Title: hspg2 – Heparan sulfate proteoglycan 2, Danio rerio

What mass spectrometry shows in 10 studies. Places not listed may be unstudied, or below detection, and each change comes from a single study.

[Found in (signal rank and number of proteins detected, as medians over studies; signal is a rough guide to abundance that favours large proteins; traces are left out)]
  gastrointestinal tract: #99 of 1700 (1 study)
  larval trunk: #440 of 5700 (1 study)
  atrium: #460 of 5300 (1 study)
  ventricle: #460 of 5000 (1 study)
  larva: #530 of 3700 (2 studies, 400 to 660)
  embryo: #740 of 4600 (2 studies, 700 to 780)
  heart: #500 of 1200 (1 study)
  PAC2 cells: #3000 of 6400 (1 study)

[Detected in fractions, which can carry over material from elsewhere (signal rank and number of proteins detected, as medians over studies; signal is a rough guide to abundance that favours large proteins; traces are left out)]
  heart ventricle, decellularized extracellular matrix: #30 of 360 (1 study)
  heart ventricle, half-decellularized extracellular matrix: #39 of 370 (1 study)

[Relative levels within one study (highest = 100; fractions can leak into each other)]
  fractions of heart ventricle: decellularized extracellular matrix 100, half-decellularized extracellular matrix 46

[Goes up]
  zebrafish PAC2 embryonic cell line cultured cells | day 28 (late stationary phase) vs day 4 (early exponential phase) | 1.8-fold (n=3)
  zebrafish PAC2 embryonic cell line cultured cells | day 18 (early stationary phase) vs day 7 (mid-exponential phase) | 1.6-fold (n=3)

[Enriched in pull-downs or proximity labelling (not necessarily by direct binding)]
  ventricles of adult zebrafish hearts | fully decellularized vs native whole ventricles | quantified only in fully decellularized (n=3)
  ventricles of adult zebrafish hearts | half-decellularized vs native whole ventricles | quantified only in half decellularized (n=3)